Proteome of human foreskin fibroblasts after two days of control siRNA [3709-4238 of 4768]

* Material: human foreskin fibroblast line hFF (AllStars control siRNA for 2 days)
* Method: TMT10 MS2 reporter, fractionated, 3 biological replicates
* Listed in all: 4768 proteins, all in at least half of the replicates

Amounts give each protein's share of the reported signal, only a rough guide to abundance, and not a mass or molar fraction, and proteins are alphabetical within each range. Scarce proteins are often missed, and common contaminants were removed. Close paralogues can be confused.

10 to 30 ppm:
Protein AATF (AATF); Iron-sulfur clusters transporter ABCB7, mitochondrial (ABCB7); Phosphatidylserine lipase ABHD16A (ABHD16A); Target of Nesh-SH3 (ABI3BP); Medium-chain acyl-CoA ligase ACSF2, mitochondrial (ACSF2); Adenosine deaminase (ADA); ADP-ribosylhydrolase ARH3 (ADPRS); A-kinase anchor protein 8-like (AKAP8L); Retinal dehydrogenase 2 (ALDH1A2); Cytosolic 10-formyltetrahydrofolate dehydrogenase (ALDH1L1); RNA demethylase ALKBH5 (ALKBH5); tRNA endonuclease ANKZF1 (ANKZF1); AP-3 complex subunit mu-1 (AP3M1); AP-5 complex subunit zeta-1 (AP5Z1); Apoptotic protease-activating factor 1 (APAF1); MICOS complex subunit MIC26 (APOO).
Arfaptin-2 (ARFIP2); Rho GTPase-activating protein 29 (ARHGAP29); Rho guanine nucleotide exchange factor 10 (ARHGEF10); ADP-ribosylation factor-like protein 6 (ARL6); cAMP-regulated phosphoprotein 19 (ARPP19); Arylsulfatase A (ARSA); Activating signal cointegrator 1 complex subunit 1 (ASCC1); ASNSD1 upstream open reading frame protein (ASDURF); ATPase family AAA domain-containing protein 2 (ATAD2); Autophagy-related protein 2 homolog A (ATG2A); Autophagy-related protein 9A (ATG9A); ATP synthase F(0) complex subunit f, mitochondrial (ATP5MF); Probable phospholipid-transporting ATPase IIA (ATP9A); Beta-1,3-glucosyltransferase (B3GLCT); BAG family molecular chaperone regulator 4 (BAG4); BBSome complex member BBS2 (BBS2).
2-oxoisovalerate dehydrogenase subunit beta, mitochondrial (BCKDHB); Bcl-2-like protein 1 (BCL2L1); Bcl-2-like protein 13 (BCL2L13); Betaine--homocysteine S-methyltransferase 1 (BHMT); BH3-interacting domain death agonist (BID); Bridge-like lipid transfer protein family member 3A (BLTP3A); Bone morphogenetic protein 1 (BMP1); BMP-2-inducible protein kinase (BMP2K); BLOC-1-related complex subunit 7 (BORCS7); Bromodomain-containing protein 3 (BRD3); ADP-ribosyl cyclase/cyclic ADP-ribose hydrolase 2 (BST1); Protein Njmu-R1 (C17orf75); Leydig cell tumor 10 kDa protein homolog (C19orf53); C1GALT1-specific chaperone 1 (C1GALT1C1); Uncharacterized protein C1orf198 (C1orf198); UPF0415 protein C7orf25 (C7orf25).
Calcium/calmodulin-dependent protein kinase type II subunit gamma (CAMK2G); Caspase recruitment domain-containing protein 10 (CARD10); Caspase-1 (CASP1); Chromobox protein homolog 2 (CBX2); Coiled-coil domain-containing protein 137 (CCDC137); Coiled-coil domain-containing protein 43 (CCDC43); Centrosomal protein CCDC61 (CCDC61); Coiled-coil domain-containing protein 9 (CCDC9); Cyclin-H (CCNH); Cyclin-K (CCNK); Cyclin-T1 (CCNT1); Serine/threonine-protein kinase MRCK alpha (CDC42BPA); Cdc42 effector protein 2 (CDC42EP2); Cdc42 effector protein 3 (CDC42EP3); Centrosomal protein of 135 kDa (CEP135); Centrosomal protein 43 (CEP43).
Ceramide synthase 2 (CERS2); Chromatin assembly factor 1 subunit A (CHAF1A); Charged multivesicular body protein 6 (CHMP6); Chondroitin sulfate glucuronyltransferase (CHPF2); Cytosolic iron-sulfur assembly component 2B (CIAO2B); CCR4-NOT transcription complex subunit 2 (CNOT2); CCR4-NOT transcription complex subunit 9 (CNOT9); Cytochrome c oxidase assembly factor 6 homolog (COA6); Conserved oligomeric Golgi complex subunit 2 (COG2); Conserved oligomeric Golgi complex subunit 4 (COG4); Collagen alpha-1(X) chain (COL10A1); Collagen alpha-1(XI) chain (COL11A1); COMM domain-containing protein 1 (COMMD1); COMM domain-containing protein 4 (COMMD4); Cartilage oligomeric matrix protein (COMP); COP9 signalosome complex subunit 7b (COPS7B).
Cytochrome c oxidase assembly protein COX20, mitochondrial (COX20); Cytochrome c oxidase subunit 5A, mitochondrial (COX5A); Cytochrome c oxidase subunit 6A1, mitochondrial (COX6A1); Protein disulfide isomerase CRELD1 (CRELD1); Protein disulfide isomerase CRELD2 (CRELD2); Cytokine receptor-like factor 3 (CRLF3); Cystatin-C (CST3); Cullin-7 (CUL7); Pre-mRNA-splicing factor CWC22 homolog (CWC22); Death-associated protein kinase 3 (DAPK3); Lipoamide acyltransferase component of branched-chain alpha-keto acid dehydrogenase complex, mitochondrial (DBT); Dynactin subunit 6 (DCTN6); dCTP pyrophosphatase 1 (DCTPP1); Probable ATP-dependent RNA helicase DDX56 (DDX56); Probable ATP-dependent RNA helicase DDX60-like (DDX60L); Derlin-1 (DERL1).
Probable ATP-dependent RNA helicase DHX37 (DHX37); Pre-mRNA-splicing factor ATP-dependent RNA helicase PRP16 (DHX38); Endoribonuclease Dicer (DICER1); Disks large homolog 5 (DLG5); DnaJ homolog subfamily C member 16 (DNAJC16); DnaJ homolog subfamily C member 25 (DNAJC25); DnaJ homolog subfamily C member 5 (DNAJC5); Deoxynucleotidyltransferase terminal-interacting protein 1 (DNTTIP1); E3 ubiquitin-protein ligase DTX3L (DTX3L); tRNA-dihydrouridine(47) synthase [NAD(P)(+)]-like (DUS3L); Dynein light chain Tctex-type 1 (DYNLT1); Transcription factor E2F4 (E2F4/E2F5); ER degradation-enhancing alpha-mannosidase-like protein 3 (EDEM3); EEF1A lysine methyltransferase 2 (EEF1AKMT2); Protein EFR3 homolog A (EFR3A); Histone-lysine N-methyltransferase EHMT1 (EHMT1).
Epithelial membrane protein 3 (EMP3); Mitochondrial enolase superfamily member 1 (ENOSF1); EPM2A-interacting protein 1 (EPM2AIP1); Epsin-1 (EPN1); 3'-5' exoribonuclease 1 (ERI1); Exonuclease 3'-5' domain-containing protein 2 (EXD2); Exostosin-2 (EXT2); Coagulation factor X (F10); Protein FAM133B (FAM133B/FAM133A); FAST kinase domain-containing protein 5, mitochondrial (FASTKD5); Protocadherin Fat 1 (FAT1); F-BAR and double SH3 domains protein 1 (FCHSD1); Fibroblast growth factor receptor 2 (FGFR2/FGFR3); Acidic fibroblast growth factor intracellular-binding protein (FIBP); FAD synthase (FLAD1); Fos-related antigen 1 (FOSL1).
Fucose-1-phosphate guanylyltransferase (FPGT); Fibronectin type III and SPRY domain-containing protein 1 (FSD1); Plasma alpha-L-fucosidase (FUCA2); Polypeptide N-acetylgalactosaminyltransferase 5 (GALNT5); 2-amino-3-ketobutyrate coenzyme A ligase, mitochondrial (GCAT); GRIP and coiled-coil domain-containing protein 2 (GCC2); Ganglioside-induced differentiation-associated protein 2 (GDAP2); Ribosome-releasing factor 2, mitochondrial (GFM2); ADP-ribosylation factor-binding protein GGA1 (GGA1); ADP-ribosylation factor-binding protein GGA2 (GGA2); ADP-ribosylation factor-binding protein GGA3 (GGA3); GH3 domain-containing protein (GHDC); DNA replication complex GINS protein PSF2 (GINS2); DNA replication complex GINS protein SLD5 (GINS4); mRNA export factor GLE1 (GLE1); Glutaredoxin-related protein 5, mitochondrial (GLRX5).
Glycosyltransferase 8 domain-containing protein 1 (GLT8D1); Golgi reassembly-stacking protein 1 (GORASP1); Glycerol-3-phosphate acyltransferase 4 (GPAT4); Glypican-3 (GPC3); Gephyrin (GPHN); Golgi pH regulator B (GPR89B/GPR89A); G-protein-signaling modulator 2 (GPSM2); GRAM domain-containing protein 2B (GRAMD2B); Gremlin-2 (GREM2); GRIP1-associated protein 1 (GRIPAP1); Gasdermin-D (GSDMD); Gasdermin-E (GSDME); Glycogen synthase kinase-3 alpha (GSK3A); Glutathione S-transferase Mu 1 (GSTM1); GSTM4; Maleylacetoacetate isomerase (GSTZ1).
Transcription initiation factor IIB (GTF2B); General transcription factor IIE subunit 1 (GTF2E1); General transcription factor IIH subunit 4 (GTF2H4); General transcription factor 3C polypeptide 5 (GTF3C5); Histone H2A type 2-B (H2AC21); Factor VII-activating protease (HABP2); Hyaluronan synthase 2 (HAS2); HAUS augmin-like complex subunit 3 (HAUS3); E3 ubiquitin-protein ligase HECTD3 (HECTD3); E3 ubiquitin-protein ligase HERC2 (HERC2); Hypoxia-inducible factor 1-alpha inhibitor (HIF1AN); Adenosine 5'-monophosphoramidase HINT2 (HINT2); Huntingtin-interacting protein 1-related protein (HIP1R); HLA class I histocompatibility antigen, C alpha chain (HLA-C); Hemicentin-1 (HMCN1); Hyaluronan mediated motility receptor (HMMR).
Histone PARylation factor 1 (HPF1); 3-keto-steroid reductase/17-beta-hydroxysteroid dehydrogenase 7 (HSD17B7); Heat shock 70 kDa protein 12A (HSPA12A); Non-homologous end joining factor IFFO1 (IFFO1/IFFO2); Antiviral innate immune response effector IFIT1 (IFIT1); Interferon-induced transmembrane protein 3 (IFITM3); Intraflagellar transport protein 81 homolog (IFT81); Alpha-internexin (INA); Inositol polyphosphate 5-phosphatase K (INPP5K); Integrator complex subunit 15 (INTS15); Importin-8 (IPO8); Intersectin-2 (ITSN2); Protein jagunal homolog 1 (JAGN1); Probable JmjC domain-containing histone demethylation protein 2C (JMJD1C); BTB/POZ domain-containing protein KCTD18 (KCTD18); BTB/POZ domain-containing protein KCTD9 (KCTD9).
Histone demethylase UTY (KDM6A); Kelch-like ECH-associated protein 1 (KEAP1); Kinesin-like protein KIF14 (KIF14); Kinesin-like protein KIF3A (KIF3A); Kin of IRRE-like protein 1 (KIRREL1); Histone-lysine N-methyltransferase 2C (KMT2C); Small kinetochore-associated protein (KNSTRN); Trans-3-hydroxy-L-proline dehydratase (L3HYPDH); Endoribonuclease LACTB2 (LACTB2); Leucine carboxyl methyltransferase 1 (LCMT1); Lipid droplet-associated hydrolase (LDAH); RNA polymerase-associated protein LEO1 (LEO1); Galectin-8 (LGALS8); Legumain (LGMN); LIM and senescent cell antigen-like-containing domain protein (LIMS3); VIP36-like protein (LMAN2L).
Lysophospholipid acyltransferase LPCAT4 (LPCAT4); Leucine-rich repeat and calponin homology domain-containing protein 4 (LRCH4); Leucine-rich repeat-containing protein 7 (LRRC7); Leucine-rich repeat and WD repeat-containing protein 1 (LRWD1); Large subunit GTPase 1 homolog (LSG1); Latent-transforming growth factor beta-binding protein 1 (LTBP1); Latexin (LXN); LYR motif-containing protein 4 (LYRM4); Macrophage immunometabolism regulator (MACIR); Melanoma-associated antigen D1 (MAGED1); Mitogen-activated protein kinase kinase kinase 2 (MAP3K2); MAP kinase-activated protein kinase 3 (MAPKAPK3); E3 ubiquitin-protein ligase MARCHF5 (MARCHF5); MAP/microtubule affinity-regulating kinase 3 (MARK3/MARK1); Matrilin-2 (MATN2); Mediator of RNA polymerase II transcription subunit 27 (MED27).
Myocyte-specific enhancer factor 2D (MEF2D); eEF1A lysine and N-terminal methyltransferase (METTL13); Mitochondrial fission factor (MFF); Alpha-1,6-mannosyl-glycoprotein 2-beta-N-acetylglucosaminyltransferase (MGAT2); MICOS complex subunit MIC13 (MICOS13); Calcium uptake protein 2, mitochondrial (MICU2); MIF4G domain-containing protein (MIF4GD); Ubiquitin carboxyl-terminal hydrolase MINDY-3 (MINDY3); Muskelin (MKLN1); Mixed lineage kinase domain-like protein (MLKL); Methylmalonic aciduria type A protein, mitochondrial (MMAA); Molybdopterin synthase catalytic subunit (MOCS2); Mortality factor 4-like protein 2 (MORF4L2); Multiple PDZ domain protein (MPDZ); DNA-3-methyladenine glycosylase (MPG); Mannose-6-phosphate isomerase (MPI).
rRNA methyltransferase 3, mitochondrial (MRM3); Large ribosomal subunit protein bL19m (MRPL19); Large ribosomal subunit protein uL22m (MRPL22); Large ribosomal subunit protein uL30m (MRPL30); Large ribosomal subunit protein bL35m (MRPL35); Large ribosomal subunit protein mL38 (MRPL38); Large ribosomal subunit protein mL41 (MRPL41); Large ribosomal subunit protein mL46 (MRPL46); Small ribosomal subunit protein uS11m (MRPS11); Small ribosomal subunit protein uS17m (MRPS17); Large ribosomal subunit protein mL66 (MRPS18A); Small ribosomal subunit protein bS6m (MRPS6); RNA-binding protein Musashi homolog 2 (MSI2); Mitochondrial peptide methionine sulfoxide reductase (MSRA); ATP synthase F(0) complex subunit 8 (MT-ATP8); Metallothionein-1F (MT1F).
Translation initiation factor IF-3, mitochondrial (MTIF3); Phosphatidylinositol-3,5-bisphosphate 3-phosphatase MTMR2 (MTMR2); Myotubularin-related protein 9 (MTMR9); Mitochondrial transcription rescue factor 1 (MTRES1); Metaxin-2 (MTX2); Metaxin-3 (MTX3); Myopalladin (MYPN); N-alpha-acetyltransferase 40 (NAA40); NGFI-A-binding protein 2 (NAB2); Asparaginyl-tRNA synthetase (NARS2); Condensin-2 complex subunit G2 (NCAPG2); SH2/SH3 adapter protein NCK1 (NCK1); Nuclear receptor corepressor 1 (NCOR1); NADH dehydrogenase [ubiquinone] 1 alpha subcomplex subunit 13 (NDUFA13); NADH dehydrogenase [ubiquinone] 1 alpha subcomplex assembly factor 3 (NDUFAF3); NADH dehydrogenase [ubiquinone] 1 alpha subcomplex assembly factor 4 (NDUFAF4).
NADH dehydrogenase [ubiquinone] 1 beta subcomplex subunit 1 (NDUFB1); NADH dehydrogenase [ubiquinone] 1 beta subcomplex subunit 6 (NDUFB6); NADH dehydrogenase [ubiquinone] 1 beta subcomplex subunit 7 (NDUFB7); Neuronal growth regulator 1 (NEGR1); Negative elongation factor C/D (NELFCD); Nucleolus and neural progenitor protein (NEPRO); Neurofascin (NFASC); NFU1 iron-sulfur cluster scaffold homolog, mitochondrial (NFU1); Nucleoside diphosphate kinase homolog 7 (NME7); Nucleolar protein 9 (NOP9); Nik-related protein kinase (NRK); Histone-lysine N-methyltransferase NSD2 (NSD2); Nuclear speckle splicing regulatory protein 1 (NSRP1); 28S rRNA (cytosine-C(5))-methyltransferase (NSUN5); 5'(3')-deoxyribonucleotidase, cytosolic type (NT5C); NEDD8 ultimate buster 1 (NUB1).
Cytosolic Fe-S cluster assembly factor NUBP2 (NUBP2); U8 snoRNA-decapping enzyme (NUDT16); Nucleoporin NUP42 (NUP42); OCIA domain-containing protein 2 (OCIAD2); Origin recognition complex subunit 4 (ORC4); Oxysterol-binding protein-related protein 11 (OSBPL11); Oxysterol-binding protein-related protein 5 (OSBPL5); Protein kinase C and casein kinase substrate in neurons protein 3 (PACSIN3); Serine/threonine-protein kinase PAK 4 (PAK4); Protein PALS1 (PALS1); Peptidyl-glycine alpha-amidating monooxygenase (PAM); Poly(A) polymerase alpha (PAPOLA); Presenilin-associated rhomboid-like protein, mitochondrial (PARL); PAX3- and PAX7-binding protein 1 (PAXBP1); Protein PAXX (PAXX); Pre-B-cell leukemia transcription factor 1 (PBX1).
3-phosphoinositide-dependent protein kinase 1 (PDPK1/PDPK2P); All trans-polyprenyl-diphosphate synthase PDSS2 (PDSS2); Peroxisomal membrane protein 11B (PEX11B); Peroxisomal biogenesis factor 3 (PEX3); Prefoldin subunit 4 (PFDN4); 6-phosphofructo-2-kinase/fructose-2,6-bisphosphatase 2 (PFKFB2); Lysine-specific demethylase PHF2 (PHF2); Phytanoyl-CoA dioxygenase, peroxisomal (PHYH); Piezo-type mechanosensitive ion channel component 1 (PIEZO1); PIH1 domain-containing protein 1 (PIH1D1); Peptidyl-prolyl cis-trans isomerase NIMA-interacting 4 (PIN4); PITH domain-containing protein 1 (PITHD1); Tissue-type plasminogen activator (PLAT); 1-phosphatidylinositol 4,5-bisphosphate phosphodiesterase beta-4 (PLCB4); Phospholipid scramblase 3 (PLSCR3); Plexin-A1 (PLXNA1).
Pogo transposable element with ZNF domain (POGZ); DNA-directed RNA polymerase I subunit RPA49 (POLR1E); DNA-directed RNA polymerase I subunit RPA43 (POLR1F); DNA-directed RNA polymerases I, II, and III subunit RPABC3 (POLR2H); DNA-directed RNA polymerase III subunit RPC2 (POLR3B); Periphilin-1 (PPHLN1); Serine/threonine-protein phosphatase 2A regulatory subunit B'' subunit alpha (PPP2R3A); Serine/threonine-protein phosphatase 2A 56 kDa regulatory subunit gamma isoform (PPP2R5C); Serine/threonine-protein kinase PRP4 homolog (PRP4K); Paired mesoderm homeobox protein 2 (PRRX2); Phosphoserine phosphatase (PSPH); Phosphatidylinositol 3,4,5-trisphosphate 3-phosphatase and dual-specificity protein phosphatase PTEN (PTEN); N-acetyltaurine hydrolase (PTER); Prostaglandin reductase 2 (PTGR2); Prostaglandin reductase 3 (PTGR3); Peptidyl-tRNA hydrolase 2, mitochondrial (PTRH2).
Pentraxin-related protein PTX3 (PTX3); Pseudouridylate synthase 1 homolog (PUS1); Ras-related protein Rab-2B (RAB2B); Ras-related protein Rab-4B (RAB4B); Rap guanine nucleotide exchange factor 2 (RAPGEF2); Ribosomal biogenesis factor (RBIS); RNA-binding protein 12B (RBM12B); RNA-binding protein 34 (RBM34); RNA-binding protein 42 (RBM42); RNA-binding protein 5 (RBM5); Recombining binding protein suppressor of hairless (RBPJ); Retinol dehydrogenase 14 (RDH14); ATP-dependent DNA helicase Q5 (RECQL5); RAB11-binding protein RELCH (RELCH); RalBP1-associated Eps domain-containing protein 1 (REPS1); RNA exonuclease 4 (REXO4).
Refilin-B (RFLNB); 2-iminobutanoate/2-iminopropanoate deaminase (RIDA); RAB7A-interacting MON1-CCZ1 complex subunit 1 (RIMOC1); RAD50-interacting protein 1 (RINT1); Regulator of MON1-CCZ1 complex (RMC1); Ribonuclease H2 subunit B (RNASEH2B); E3 ubiquitin-protein ligase RNF113A (RNF113A); E3 ubiquitin-protein ligase RNF126 (RNF126); RNA polymerase II-associated protein 1 (RPAP1); Ribosome production factor 1 (RPF1); Ribose-5-phosphate isomerase (RPIA); Ribonuclease P protein subunit p14 (RPP14); Regulation of nuclear pre-mRNA domain-containing protein 2 (RPRD2); Probable ribosome biogenesis protein RLP24 (RSL24D1); Retrotransposon Gag-like protein 8A (RTL8A/RTL8B/RTL8C); Reticulon-3 (RTN3).
Rotatin (RTTN); Protein RUFY3 (RUFY3); Histone deacetylase complex subunit SAP130 (SAP130); Lathosterol oxidase (SC5D); Secretory carrier-associated membrane protein 2 (SCAMP2); Secernin-3 (SCRN3); Syndecan-1 (SDC1); Stromal cell-derived factor 2 (SDF2); Succinate dehydrogenase [ubiquinone] cytochrome b small subunit, mitochondrial (SDHD); Selenoprotein M (SELENOM); Selenoprotein N (SELENON); Serine incorporator 1 (SERINC1); Serine incorporator 3 (SERINC3); Splicing factor, suppressor of white-apricot homolog (SFSWAP); Beta-sarcoglycan (SGCB); SH3 domain-binding protein 1 (SH3BP1/BARGIN).
Sedoheptulokinase (SHPK); SID1 transmembrane family member 2 (SIDT2); Nucleotide exchange factor SIL1 (SIL1); NAD-dependent protein deacetylase sirtuin-2 (SIRT2); Solute carrier family 12 member 9 (SLC12A9); Sulfate transporter (SLC26A2); Proton-coupled zinc antiporter SLC30A9, mitochondrial (SLC30A9); Sodium-dependent phosphate transport protein 2C (SLC34A3); Choline transporter-like protein 1 (SLC44A1); Choline transporter-like protein 2 (SLC44A2); Sodium/calcium exchanger 1 (SLC8A1); Sodium/hydrogen exchanger 11 (SLC9C2); Mothers against decapentaplegic homolog 2 (SMAD2); SWI/SNF-related matrix-associated actin-dependent regulator of chromatin subfamily D member 2 (SMARCD2); Small integral membrane protein 20 (SMIM20); E3 ubiquitin-protein ligase SMURF2 (SMURF2).
Vacuolar-sorting protein SNF8 (SNF8); Sorting nexin-30 (SNX30); Mitochondrial inner membrane m-AAA protease component paraplegin (SPG7); Sphingosine kinase 1 (SPHK1); SRSF protein kinase 1 (SRPK1); STARD3 N-terminal-like protein (STARD3NL); Double-stranded RNA-binding protein Staufen homolog 2 (STAU2); Serine/threonine-protein kinase 4 (STK4); Syntaxin-binding protein 2 (STXBP2); SURP and G-patch domain-containing protein 1 (SUGP1); Syncoilin (SYNC); Nesprin-2 (SYNE2); Synaptogyrin-1 (SYNGR1); Transforming acidic coiled-coil-containing protein 3 (TACC3); Antigen peptide transporter 2 (TAP2); Tapasin (TAPBP).
Threonine--tRNA ligase, mitochondrial (TARS2); TBC1 domain family member 10B (TBC1D10B); TBC1 domain family member 22A (TBC1D22A); Transcription factor 20 (TCF20); Ribosome quality control complex subunit TCF25 (TCF25); Testis-expressed protein 2 (TEX2); Transcription factor E3 (TFE3); Tuftelin-interacting protein 11 (TFIP11); tRNA (guanine(6)-N(2))-methyltransferase THUMP3 (THUMPD3); Tight junction-associated protein 1 (TJAP1); Transmembrane and coiled-coil domain-containing protein 3 (TMCO3); Transmembrane protein 135 (TMEM135); Transmembrane protein 50A (TMEM50A); Tumor necrosis factor alpha-induced protein 8 (TNFAIP8); Tensin-2 (TNS2); DNA topoisomerase 2-binding protein 1 (TOPBP1).
TOX high mobility group box family member 4 (TOX4); Tumor protein p53-inducible protein 11 (TP53I11); Protein-tyrosine sulfotransferase 1 (TPST1); Trafficking protein particle complex subunit 12 (TRAPPC12); Trafficking protein particle complex subunit 5 (TRAPPC5); Thyrotropin-releasing hormone-degrading ectoenzyme (TRHDE); Tripartite motif-containing protein 2 (TRIM2); E3 ubiquitin-protein ligase TRIM33 (TRIM33); Testis-specific Y-encoded-like protein 1 (TSPYL1); Tetratricopeptide repeat protein 27 (TTC27); Tetratricopeptide repeat protein 9C (TTC9C); TELO2-interacting protein 1 homolog (TTI1); Titin (TTN); Alpha-tocopherol transfer protein-like (TTPAL); Thymidine phosphorylase (TYMP); Ubiquitin-like modifier-activating enzyme 7 (UBA7).
Ubiquitin/ISG15-conjugating enzyme E2 L6 (UBE2L6); Ubiquitin-like protein 4A (UBL4A); E3 ubiquitin-protein ligase UBR1 (UBR1); E3 ubiquitin-protein ligase UBR3 (UBR3); Putative E3 ubiquitin-protein ligase UBR7 (UBR7); UBX domain-containing protein 2A (UBXN2A); Protein unc-13 homolog B (UNC13B); Cytochrome b-c1 complex subunit 6, mitochondrial (UQCRH/UQCRHL); Ubiquitin carboxyl-terminal hydrolase 16 (USP16); Pantetheinase (VNN1); Vacuolar protein sorting-associated protein 8 homolog (VPS8); von Willebrand factor A domain-containing protein 8 (VWA8); Wings apart-like protein homolog (WAPL); WD repeat domain phosphoinositide-interacting protein 3 (WDR45B); WD repeat-containing protein 70 (WDR70); WD repeat-containing protein 74 (WDR74).
DNA repair protein complementing XP-C cells (XPC); Xyloside xylosyltransferase 1 (XXYLT1); Protein YIPF4 (YIPF4); Protein archease (ZBTB8OS); Zinc finger CCCH domain-containing protein 11A (ZC3H11A); Zinc finger CCCH domain-containing protein 4 (ZC3H4); Zinc finger CCCH-type antiviral protein 1-like (ZC3HAV1L); Zinc finger E-box-binding homeobox 1 (ZEB1); Zinc finger CCCH-type with G patch domain-containing protein (ZGPAT); Zinc finger protein 143 (ZNF143/ZNF76); Zinc finger protein 281 (ZNF281); Zinc finger protein 330 (ZNF330); Zinc finger protein 362 (ZNF362/ZNF384); Zinc finger protein 830 (ZNF830); Zinc finger protein 90 (ZNF90).

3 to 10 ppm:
ATP-binding cassette sub-family C member 4 (ABCC4); Cytosolic carboxypeptidase 2 (AGBL2); A-kinase anchor protein 9 (AKAP9); Proline-rich AKT1 substrate 1 (AKT1S1); Polyamine-transporting ATPase 13A3 (ATP13A3); Galactosylgalactosylxylosylprotein 3-beta-glucuronosyltransferase 3 (B3GAT3); BLOC-1-related complex subunit 5 (BORCS5); Bisphosphoglycerate mutase (BPGM); Carbonic anhydrase 12 (CA12); E3 ubiquitin-protein ligase CBL-B (CBLB); Chromatin accessibility complex protein 1 (CHRAC1); Casein kinase I isoform delta (CSNK1D/CSNK1E); DENN domain-containing protein 1A (DENND1A).
General transcription and DNA repair factor IIH helicase subunit XPD (ERCC2); Protein phosphatase EYA3 (EYA3); Follistatin (FST); Hepatocyte growth factor (HGF); Transcription factor JunB (JUNB); Lysophospholipid acyltransferase 5 (LPCAT3); Leucine-rich repeat and calponin homology domain-containing protein 2 (LRCH2); Methyl-CpG-binding protein 2 (MECP2); ATPase MORC2 (MORC2); MORC family CW-type zinc finger protein 3 (MORC3); Mas-related G-protein coupled receptor member F (MRGPRF); Negative elongation factor E (NELFE); Cysteine desulfurase (NFS1).
Nischarin (NISCH); Optic atrophy 3 protein (OPA3); DNA-directed RNA polymerase I subunit RPA2 (POLR1B); Nuclear inhibitor of protein phosphatase 1 (PPP1R8); Mitochondrial ribonuclease P catalytic subunit (PRORP); Proteasome activator complex subunit 4 (PSME4); Required for meiotic nuclear division protein 1 homolog (RMND1); NAD(P)H oxidoreductase RTN4IP1, mitochondrial (RTN4IP1); Septin-5 (SEPTIN5); Spindle and kinetochore-associated protein 2 (SKA2); Sodium/hydrogen exchanger (SLC9A6); Small nuclear ribonucleoprotein Sm D1 (SNRPD1); TGF-beta-activated kinase 1 and MAP3K7-binding protein 2 (TAB2).
TRAF family member-associated NF-kappa-B activator (TANK); Protein TASOR (TASOR); TBC1 domain family member 17 (TBC1D17); Probable tRNA(His) guanylyltransferase (THG1L); Tumor necrosis factor receptor type 1-associated DEATH domain protein (TRADD); TNF receptor-associated factor 6 (TRAF6); Trafficking protein particle complex subunit 11 (TRAPPC11); Testis-specific Y-encoded-like protein 5 (TSPYL5); Tetratricopeptide repeat protein 28 (TTC28); Twist-related protein 2 (TWIST2/TWIST1); Ubiquitin carboxyl-terminal hydrolase 19 (USP19); Ubiquitin carboxyl-terminal hydrolase 26 (USP26).